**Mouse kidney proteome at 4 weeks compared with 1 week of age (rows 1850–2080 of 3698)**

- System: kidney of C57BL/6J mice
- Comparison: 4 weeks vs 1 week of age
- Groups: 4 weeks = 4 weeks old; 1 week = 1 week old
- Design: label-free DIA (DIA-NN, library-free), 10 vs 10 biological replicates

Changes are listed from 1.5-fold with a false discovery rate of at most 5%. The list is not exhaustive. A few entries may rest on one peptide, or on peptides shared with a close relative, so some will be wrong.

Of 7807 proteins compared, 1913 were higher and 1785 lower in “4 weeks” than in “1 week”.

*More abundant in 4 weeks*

| symbol | protein id | description | factor | consistent replicates |
| --- | --- | --- | --- | --- |
| Acsl6 | Q91WC3 | Long-chain-fatty-acid--CoA ligase 6 | 2.3x | 6/6 |
| Dhrs3 | O88876 | Short-chain dehydrogenase/reductase 3 | 2.3x | 10/10 |
| Dock5 | B2RY04 | Dedicator of cytokinesis protein 5 | 2.3x | 10/10 |
| Dnaja3 | Q99M87 | DnaJ homolog subfamily A member 3, mitochondrial | 2.3x | 10/10 |
| Atp6v0d2 | Q80SY3 | V-type proton ATPase subunit d 2 | 2.3x | 10/10 |
| Mpv17 | P19258 | Mitochondrial inner membrane protein Mpv17 | 2.3x | 10/10 |
| Slc5a1 | Q8C3K6 | Sodium/glucose cotransporter 1 | 2.3x | 10/10 |
| Pbld2 | Q9CXN7 | Phenazine biosynthesis-like domain-containing protein 2 | 2.3x | 10/10 |
| Slc25a11 | Q9CR62 | Mitochondrial 2-oxoglutarate/malate carrier protein | 2.3x | 10/10 |
| Atp6v1d | P57746 | V-type proton ATPase subunit D | 2.3x | 10/10 |
| Hadha | Q8BMS1 | Trifunctional enzyme subunit alpha, mitochondrial | 2.3x | 10/10 |
| Cmc2 | Q8K199 | COX assembly mitochondrial protein 2 homolog | 2.3x | 9/9 |
| Xpnpep1 | Q6P1B1 | Xaa-Pro aminopeptidase 1 | 2.3x | 10/10 |
| Trav14d-1 | A0A075B6A1 | T cell receptor alpha variable 14D-1 | 2.3x | 9/9 |
| Acads | Q07417 | Short-chain specific acyl-CoA dehydrogenase, mitochondrial | 2.3x | 10/10 |
| Ldhb | P16125 | L-lactate dehydrogenase B chain | 2.3x | 10/10 |
| H2-Q7 | P14429 | H-2 class I histocompatibility antigen, Q7 alpha chain | 2.3x | 10/10 |
| Pkp4 | Q68FH0 | Plakophilin-4 | 2.3x | 10/10 |
| Dgkq | Q6P5E8 | Diacylglycerol kinase theta | 2.3x | 10/10 |
| Parl | Q5XJY4 | Presenilin-associated rhomboid-like protein, mitochondrial | 2.3x | 10/10 |
| Spr | Q64105 | Sepiapterin reductase | 2.3x | 10/10 |
| Irgm1 | Q60766 | Immunity-related GTPase family M protein 1 | 2.3x | 10/10 |
| Apeh | Q8R146 | Acylamino-acid-releasing enzyme | 2.3x | 10/10 |
| Pfkp | Q9WUA3 | ATP-dependent 6-phosphofructokinase, platelet type | 2.3x | 10/10 |
| Slc5a9 | Q8VDT1 | Sodium/glucose cotransporter 4 | 2.3x | 10/10 |
| Nubpl | Q9CWD8 | Iron-sulfur cluster transfer protein NUBPL | 2.3x | 10/10 |
| Cox20 | Q9D7J4 | Cytochrome c oxidase assembly protein COX20, mitochondrial | 2.3x | 10/10 |
| Cgrrf1 | Q8BMJ7 | Cell growth regulator with RING finger domain protein 1 | 2.3x | 9/9 |
| Hax1 | O35387 | HCLS1-associated protein X-1 | 2.2x | 10/10 |
| Opa3 | Q505D7 | Optic atrophy 3 protein homolog | 2.2x | 10/10 |
| Malsu1 | Q9CWV0 | Mitochondrial assembly of ribosomal large subunit protein 1 | 2.2x | 4/5 |
| Mtx1 | P47802 | Metaxin-1 | 2.2x | 10/10 |
| Tmem126a | Q9D8Y1 | Transmembrane protein 126A | 2.2x | 10/10 |
| Gsta4 | P24472 | Glutathione S-transferase A4 | 2.2x | 10/10 |
| Dmtn | Q9WV69 | Dematin | 2.2x | 10/10 |
| Mto1 | Q923Z3 | 5-taurinomethyluridine-[tRNA] synthase subunit MTO1, mitochondrial | 2.2x | 10/10 |
| Timm29 | Q8BGX2 | Mitochondrial import inner membrane translocase subunit Tim29 | 2.2x | 10/10 |
| Pdxk | Q8K183 | Pyridoxal kinase | 2.2x | 10/10 |
| Srrm4 | Q8BKA3 | Serine/arginine repetitive matrix protein 4 | 2.2x | 10/10 |
| Slc25a1 | Q8JZU2 | Tricarboxylate transport protein, mitochondrial | 2.2x | 10/10 |
| Mtg2 | A2AFK4 | Mitochondrial ribosome-associated GTPase 2 | 2.2x | 8/8 |
| Aspm | Q8CJ27 | Abnormal spindle-like microcephaly-associated protein homolog | 2.2x | 10/10 |
| Hadhb | Q99JY0 | Trifunctional enzyme subunit beta, mitochondrial | 2.2x | 10/10 |
| Gldn | Q8BMF8 | Gliomedin | 2.2x | 10/10 |
| Vps13d | B1ART2 | Vacuolar protein sorting 13D | 2.2x | 10/10 |
| Ggt6 | Q6PDE7 | Glutathione hydrolase 6 | 2.2x | 10/10 |
| Gstt3 | Q99L20 | Glutathione S-transferase theta-3 | 2.2x | 10/10 |
| Dipk1a | Q9D6I7 | Divergent protein kinase domain 1A | 2.2x | 10/10 |
| Rnasek | Q8K3C0 | Ribonuclease kappa | 2.2x | 10/10 |
| Faah | O08914 | Fatty-acid amide hydrolase 1 | 2.2x | 10/10 |
| Acot9 | Q9R0X4 | Acyl-coenzyme A thioesterase 9, mitochondrial | 2.2x | 10/10 |
| Acp6 | Q8BP40 | Lysophosphatidic acid phosphatase type 6 | 2.2x | 10/10 |
| Atp6v1h | Q8BVE3 | V-type proton ATPase subunit H | 2.2x | 10/10 |
| Atp6v1f | Q9D1K2 | V-type proton ATPase subunit F | 2.2x | 10/10 |
| Cox14 | Q8BH51 | Cytochrome c oxidase assembly protein COX14 | 2.2x | 10/10 |
| Atp6v1b2 | P62814 | V-type proton ATPase subunit B, brain isoform | 2.2x | 10/10 |
| Ak7 | Q9D2H2 | Adenylate kinase 7 | 2.2x | 4/4 |
| Iscu | Q9D7P6 | Iron-sulfur cluster assembly enzyme ISCU | 2.2x | 10/10 |
| Slc15a2 | Q9ES07 | Solute carrier family 15 member 2 | 2.2x | 10/10 |
| Mthfs | Q9D110 | 5-formyltetrahydrofolate cyclo-ligase | 2.2x | 10/10 |
| Cox7a2l | Q61387 | Cytochrome c oxidase subunit 7A2-like, mitochondrial | 2.2x | 10/10 |
| Ifi47 | Q61635 | GTP-binding protein | 2.2x | 10/10 |
| Nherf4 | Q99MJ6 | Na(+)/H(+) exchange regulatory cofactor NHE-RF4 | 2.2x | 10/10 |
| Slc44a4 | Q91VA1 | Choline transporter-like protein 4 | 2.2x | 10/10 |
| Slc3a2 | P10852 | Amino acid transporter heavy chain SLC3A2 | 2.2x | 10/10 |
| Hspb6 | Q5EBG6 | Heat shock protein beta-6 | 2.2x | 5/5 |
| Msrb2 | Q78J03 | Methionine-R-sulfoxide reductase B2, mitochondrial | 2.2x | 10/10 |
| Dgka | O88673 | Diacylglycerol kinase alpha | 2.2x | 8/8 |
| Agpat3 | Q9D517 | 1-acyl-sn-glycerol-3-phosphate acyltransferase gamma | 2.2x | 10/10 |
| Ttc7a | Q8BGB2 | Tetratricopeptide repeat protein 7A | 2.2x | 10/10 |
| Pptc7 | Q6NVE9 | Protein phosphatase PTC7 homolog | 2.2x | 10/10 |
| Magea6 | O89010 | MAGE family member A6 | 2.2x | 10/10 |
| Grid2 | Q61625 | Glutamate receptor ionotropic, delta-2 | 2.2x | 10/10 |
| Rdh13 | Q8CEE7 | Retinol dehydrogenase 13 | 2.2x | 10/10 |
| Cyp4f13 | Q99N19 | Cytochrome P450 CYP4F13 | 2.2x | 10/10 |
| Nqo2 | Q9JI75 | Ribosyldihydronicotinamide dehydrogenase [quinone] | 2.2x | 10/10 |
| Tstd3 | Q9D0B5 | Thiosulfate sulfurtransferase/rhodanese-like domain-containing protein 3 | 2.2x | 10/10 |
| Ptgr3 | Q8BGC4 | Prostaglandin reductase-3 | 2.2x | 10/10 |
| Agps | Q8C0I1 | Alkyldihydroxyacetonephosphate synthase, peroxisomal | 2.2x | 10/10 |
| Hdhd5 | Q91WM2 | Haloacid dehalogenase-like hydrolase domain-containing 5 | 2.2x | 10/10 |
| Plekhb2 | Q9QZC7 | Pleckstrin homology domain-containing family B member 2 | 2.2x | 9/9 |
| Dync2i1 | Q8C761 | Cytoplasmic dynein 2 intermediate chain 1 | 2.2x | 10/10 |
| Clrn3 | Q8BHH8 | Clarin-3 | 2.2x | 6/6 |
| Hspa1a | Q61696 | Heat shock 70 kDa protein 1A | 2.2x | 10/10 |
| Samd9l | Q69Z37 | Sterile alpha motif domain-containing protein 9-like | 2.2x | 10/10 |
| Gna13 | P27601 | Guanine nucleotide-binding protein subunit alpha-13 | 2.2x | 10/10 |
| Cdh2 | P15116 | Cadherin-2 | 2.2x | 10/10 |
| Eno3 | P21550 | Beta-enolase | 2.2x | 10/10 |
| Smagp | Q99KC7 | Small cell adhesion glycoprotein | 2.2x | 10/10 |
| Agxt2 | Q3UEG6 | Alanine--glyoxylate aminotransferase 2, mitochondrial | 2.2x | 10/10 |
| Pdxp | P60487 | Chronophin | 2.2x | 4/4 |
| Slc35a3 | Q8R1T4 | UDP-N-acetylglucosamine transporter | 2.2x | 7/8 |
| Tmem229a | B9EJI9 | Transmembrane protein 229A | 2.2x | 10/10 |
| Agfg2 | Q80WC7 | Arf-GAP domain and FG repeat-containing protein 2 | 2.2x | 10/10 |
| Tmem267 | Q8VDR5 | Transmembrane protein 267 | 2.2x | 6/6 |
| Ccdc158 | Q8CDI6 | Coiled-coil domain-containing protein 158 | 2.2x | 10/10 |
| Prdx6 | O08709 | Peroxiredoxin-6 | 2.2x | 10/10 |
| Aldh3a2 | P47740 | Aldehyde dehydrogenase family 3 member A2 | 2.2x | 10/10 |
| Cmc1 | Q9CPZ8 | COX assembly mitochondrial protein homolog | 2.2x | 10/10 |
| Wdr72 | D3YYM4 | WD repeat-containing protein 72 | 2.2x | 10/10 |
| Hdhd2 | Q3UGR5 | Haloacid dehalogenase-like hydrolase domain-containing protein 2 | 2.2x | 10/10 |
| Timm10b | Q9WV96 | Mitochondrial import inner membrane translocase subunit Tim10 B | 2.2x | 10/10 |
| 0610012G03Rik | A0A0J9YTR2 | RIKEN cDNA 0610012G03 gene | 2.2x | 9/10 |
| Gfm1 | Q8K0D5 | Elongation factor G, mitochondrial | 2.2x | 10/10 |
| Ngef | Q8CHT1 | Ephexin-1 | 2.2x | 10/10 |
| Hscb | Q8K3A0 | Iron-sulfur cluster co-chaperone protein HscB | 2.2x | 10/10 |
| Clpb | Q60649 | Mitochondrial disaggregase | 2.2x | 10/10 |
| Plvap | Q91VC4 | Plasmalemma vesicle-associated protein | 2.2x | 10/10 |
| Adar | Q99MU3 | Double-stranded RNA-specific adenosine deaminase | 2.1x | 10/10 |
| Kgd4 | Q9CQX8 | Alpha-ketoglutarate dehydrogenase component 4 | 2.1x | 10/10 |
| Cystm1 | Q8K353 | Cysteine-rich and transmembrane domain-containing protein 1 | 2.1x | 10/10 |
| Timm8a1 | Q9WVA2 | Mitochondrial import inner membrane translocase subunit Tim8 A | 2.1x | 10/10 |
| Acyp2 | P56375 | Acylphosphatase-2 | 2.1x | 10/10 |
| Htra2 | Q9JIY5 | Serine protease HTRA2, mitochondrial | 2.1x | 10/10 |
| Gcsh | Q91WK5 | Glycine cleavage system H protein, mitochondrial | 2.1x | 10/10 |
| Mmab | Q9D273 | Corrinoid adenosyltransferase MMAB | 2.1x | 10/10 |

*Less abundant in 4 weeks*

| gene name | accession | protein | factor | consistent replicates |
| --- | --- | --- | --- | --- |
| Zdhhc20 | Q5Y5T1 | Palmitoyltransferase ZDHHC20 | 1.9x | 10/10 |
| Magoh/Magohb | P61327 | Protein mago nashi homolog | 1.9x | 10/10 |
| Apex1 | P28352 | DNA repair nuclease/redox regulator APEX1 | 1.9x | 10/10 |
| Nedd4 | P46935 | E3 ubiquitin-protein ligase NEDD4 | 1.9x | 10/10 |
| Irf6 | P97431 | Interferon regulatory factor 6 | 1.9x | 9/9 |
| Scai | Q8C8N2 | Protein SCAI | 1.9x | 8/8 |
| Nrf1 | Q9WU00 | Nuclear respiratory factor 1 | 1.9x | 9/9 |
| Nol9 | Q3TZX8 | Polynucleotide 5'-hydroxyl-kinase NOL9 | 1.9x | 10/10 |
| Srsf6 | Q3TWW8 | Serine/arginine-rich splicing factor 6 | 1.9x | 10/10 |
| Zmym3 | Q9JLM4 | Zinc finger MYM-type protein 3 | 1.9x | 5/5 |
| Uba2 | Q9Z1F9 | SUMO-activating enzyme subunit 2 | 1.9x | 10/10 |
| Kctd17 | E0CYQ0 | Potassium channel tetramerisation domain-containing 17 | 1.9x | 3/3 |
| Ino80c | Q8BHA0 | INO80 complex subunit C | 1.9x | 10/10 |
| U2af1 | Q9D883 | Splicing factor U2AF 35 kDa subunit | 1.9x | 10/10 |
| Tead1 | P30051 | Transcriptional enhancer factor TEF-1 | 1.9x | 8/8 |
| Nfatc2ip | O09130 | NFATC2-interacting protein | 1.9x | 4/4 |
| Bicd2 | Q921C5 | Protein bicaudal D homolog 2 | 1.9x | 10/10 |
| Hipk3 | Q9ERH7 | Homeodomain-interacting protein kinase 3 | 1.9x | 6/6 |
| Kctd5 | Q8VC57 | BTB/POZ domain-containing protein KCTD5 | 1.9x | 4/4 |
| Rbbp4 | Q60972 | Histone-binding protein RBBP4 | 1.9x | 10/10 |
| Map4 | P27546 | Microtubule-associated protein 4 | 1.9x | 10/10 |
| Prrc2a | Q7TSC1 | Protein PRRC2A | 1.9x | 10/10 |
| Snrpa | Q62189 | U1 small nuclear ribonucleoprotein A | 1.9x | 10/10 |
| Nup43 | P59235 | Nucleoporin Nup43 | 1.9x | 10/10 |
| Cnot3 | Q8K0V4 | CCR4-NOT transcription complex subunit 3 | 1.9x | 10/10 |
| Wac | Q924H7 | WW domain-containing adapter protein with coiled-coil | 1.9x | 2/2 |
| Arap3 | Q8R5G7 | Arf-GAP with Rho-GAP domain, ANK repeat and PH domain-containing protein 3 | 1.9x | 8/9 |
| Cpd | O89001 | Carboxypeptidase D | 1.9x | 10/10 |
| Utp15 | Q8C7V3 | U3 small nucleolar RNA-associated protein 15 homolog | 1.9x | 10/10 |
| Sf3a1 | Q8K4Z5 | Splicing factor 3A subunit 1 | 1.9x | 10/10 |
| Med30 | Q9CQI9 | Mediator of RNA polymerase II transcription subunit 30 | 1.9x | 10/10 |
| Hnrnpf | Q9Z2X1 | Heterogeneous nuclear ribonucleoprotein F | 1.9x | 10/10 |
| Gpsm1 | Q6IR34 | G-protein-signaling modulator 1 | 1.9x | 6/7 |
| Tle3 | Q08122 | Transducin-like enhancer protein 3 | 1.9x | 10/10 |
| Sp3 | O70494 | Transcription factor Sp3 | 1.9x | 7/7 |
| Aldh1b1 | Q9CZS1 | Aldehyde dehydrogenase X, mitochondrial | 1.9x | 10/10 |
| Cdk2ap1 | O35207 | Cyclin-dependent kinase 2-associated protein 1 | 1.9x | 10/10 |
| Agrn | A2ASQ1 | Agrin | 1.9x | 10/10 |
| Rprd2 | Q6NXI6 | Regulation of nuclear pre-mRNA domain-containing protein 2 | 1.9x | 8/8 |
| Nup35 | Q8R4R6 | Nucleoporin NUP35 | 1.9x | 10/10 |
| Rrp9 | Q91WM3 | U3 small nucleolar RNA-interacting protein 2 | 1.9x | 10/10 |
| Nipbl | Q6KCD5 | Nipped-B-like protein | 1.9x | 10/10 |
| Wdr82 | Q8BFQ4 | WD repeat-containing protein 82 | 1.9x | 10/10 |
| Eny2 | Q9JIX0 | Transcription and mRNA export factor ENY2 | 1.9x | 10/10 |
| Ube2h | P62257 | Ubiquitin-conjugating enzyme E2 H | 1.9x | 10/10 |
| Mthfsd | Q3URQ7 | Methenyltetrahydrofolate synthase domain-containing protein | 1.9x | 7/7 |
| Q9CWU4 | Q9CWU4 | UPF0690 protein C1orf52 homolog | 1.9x | 9/9 |
| Sf3b6 | P59708 | Splicing factor 3B subunit 6 | 1.9x | 10/10 |
| Ddx54 | Q8K4L0 | ATP-dependent RNA helicase DDX54 | 1.9x | 5/5 |
| Mapk8 | Q91Y86 | Mitogen-activated protein kinase 8 | 1.9x | 10/10 |
| Actr8 | Q8R2S9 | Actin-related protein 8 | 1.9x | 8/8 |
| Elp2 | Q91WG4 | Elongator complex protein 2 | 1.8x | 10/10 |
| Prpf19 | Q99KP6 | Pre-mRNA-processing factor 19 | 1.8x | 10/10 |
| Pds5b | Q4VA53 | Sister chromatid cohesion protein PDS5 homolog B | 1.8x | 10/10 |
| Slc10a1 | O08705 | Hepatic sodium/bile acid cotransporter | 1.8x | 3/3 |
| Ppil1 | Q9D0W5 | Peptidyl-prolyl cis-trans isomerase-like 1 | 1.8x | 10/10 |
| Shq1 | Q7TMX5 | Protein SHQ1 homolog | 1.8x | 4/4 |
| Puf60 | Q3UEB3 | Poly(U)-binding-splicing factor PUF60 | 1.8x | 10/10 |
| Hmbox1 | Q8BJA3 | Homeobox-containing protein 1 | 1.8x | 3/3 |
| Snrpf | P62307 | Small nuclear ribonucleoprotein F | 1.8x | 10/10 |
| Rpa3 | Q9CQ71 | Replication protein A 14 kDa subunit | 1.8x | 10/10 |
| Sun2 | Q8BJS4 | SUN domain-containing protein 2 | 1.8x | 10/10 |
| Cdc42ep4 | Q9JM96 | Cdc42 effector protein 4 | 1.8x | 10/10 |
| H2ax | P27661 | Histone H2AX | 1.8x | 10/10 |
| Nxf1 | Q99JX7 | Nuclear RNA export factor 1 | 1.8x | 10/10 |
| Ubtd2 | Q6PGH0 | Ubiquitin domain-containing protein 2 | 1.8x | 2/2 |
| Ccnl2 | Q9JJA7 | Cyclin-L2 | 1.8x | 10/10 |
| Pcolce | Q61398 | Procollagen C-endopeptidase enhancer 1 | 1.8x | 10/10 |
| Prkg1 | P0C605 | cGMP-dependent protein kinase 1 | 1.8x | 10/10 |
| Utp6 | Q8VCY6 | U3 small nucleolar RNA-associated protein 6 homolog | 1.8x | 9/9 |
| Cnbp | P53996 | CCHC-type zinc finger nucleic acid binding protein | 1.8x | 10/10 |
| Hnrnpa3 | Q8BG05 | Heterogeneous nuclear ribonucleoprotein A3 | 1.8x | 10/10 |
| Fli1 | P26323 | Friend leukemia integration 1 transcription factor | 1.8x | 4/5 |
| Tdp1 | Q8BJ37 | Tyrosyl-DNA phosphodiesterase 1 | 1.8x | 9/9 |
| Col18a1 | P39061 | Collagen alpha-1(XVIII) chain | 1.8x | 10/10 |
| Ubl7 | Q91W67 | Ubiquitin-like protein 7 | 1.8x | 3/3 |
| Fto | Q8BGW1 | Alpha-ketoglutarate-dependent dioxygenase FTO | 1.8x | 10/10 |
| Ppie | Q9QZH3 | Peptidyl-prolyl cis-trans isomerase E | 1.8x | 10/10 |
| Exosc3 | Q7TQK4 | Exosome complex component RRP40 | 1.8x | 10/10 |
| Bud13 | Q8R149 | BUD13 homolog | 1.8x | 10/10 |
| Pofut1 | Q91ZW2 | GDP-fucose protein O-fucosyltransferase 1 | 1.8x | 10/10 |
| Lasp1 | Q61792 | LIM and SH3 domain protein 1 | 1.8x | 10/10 |
| P4ha1 | Q60715 | Prolyl 4-hydroxylase subunit alpha-1 | 1.8x | 10/10 |
| Rexo4 | Q6PAQ4 | RNA exonuclease 4 | 1.8x | 5/5 |
| Cyp4f16 | Q99N17 | Cytochrome P450 CYP4F16 | 1.8x | 5/5 |
| Tmem123 | Q91Z22 | Porimin | 1.8x | 8/8 |
| Hdac3 | O88895 | Histone deacetylase 3 | 1.8x | 10/10 |
| Sh3bgrl | Q9JJU8 | Adapter Sh3bgrl | 1.8x | 10/10 |
| Stxbp4 | Q9WV89 | Syntaxin-binding protein 4 | 1.8x | 9/9 |
| Sae1 | Q9R1T2 | SUMO-activating enzyme subunit 1 | 1.8x | 10/10 |
| Tfpt | Q3U1J1 | TCF3 fusion partner homolog | 1.8x | 3/3 |
| Ccnk | O88874 | Cyclin-K | 1.8x | 10/10 |
| Mepce | Q8K3A9 | 7SK snRNA methylphosphate capping enzyme | 1.8x | 10/10 |
| Tlk2 | O55047 | Serine/threonine-protein kinase tousled-like 2 | 1.8x | 2/2 |
| Jarid2 | Q62315 | Protein Jumonji | 1.8x | 4/4 |
| Paip2 | Q9D6V8 | Polyadenylate-binding protein-interacting protein 2 | 1.8x | 5/5 |
| Snrpa1 | P57784 | U2 small nuclear ribonucleoprotein A' | 1.8x | 10/10 |
| Ptbp1 | P17225 | Polypyrimidine tract-binding protein 1 | 1.8x | 10/10 |
| Lig3 | P97386 | DNA ligase 3 | 1.8x | 10/10 |
| Zc3h7b | F8VPP8 | Zinc finger CCCH type-containing 7B | 1.8x | 10/10 |
| Mta3 | Q924K8 | Metastasis-associated protein MTA3 | 1.8x | 10/10 |
| Tsen34 | Q8BMZ5 | tRNA-splicing endonuclease subunit Sen34 | 1.8x | 10/10 |
| Tmpo | Q61033 | Lamina-associated polypeptide 2, isoforms alpha/zeta | 1.8x | 10/10 |
| Tardbp | Q921F2 | TAR DNA-binding protein 43 | 1.8x | 10/10 |
| Tsen54 | Q8C2A2 | tRNA-splicing endonuclease subunit Sen54 | 1.8x | 3/3 |
| Thoc1 | Q8R3N6 | THO complex subunit 1 | 1.8x | 10/10 |
| H1-2 | P15864 | Histone H1.2 | 1.8x | 10/10 |
| Rnaseh2b | Q80ZV0 | Ribonuclease H2 subunit B | 1.8x | 10/10 |
| Ccdc50 | Q810U5 | Coiled-coil domain-containing protein 50 | 1.8x | 8/8 |
| Nacc1 | Q7TSZ8 | Nucleus accumbens-associated protein 1 | 1.8x | 10/10 |
| Cnpy4 | Q8BQ47 | Protein canopy homolog 4 | 1.8x | 10/10 |
| Xpo1 | Q6P5F9 | Exportin-1 | 1.8x | 10/10 |
| Gabpa | Q00422 | GA-binding protein alpha chain | 1.8x | 10/10 |
| Med16 | Q6PGF3 | Mediator of RNA polymerase II transcription subunit 16 | 1.8x | 8/9 |
| Cpsf3 | Q9QXK7 | Cleavage and polyadenylation specificity factor subunit 3 | 1.8x | 10/10 |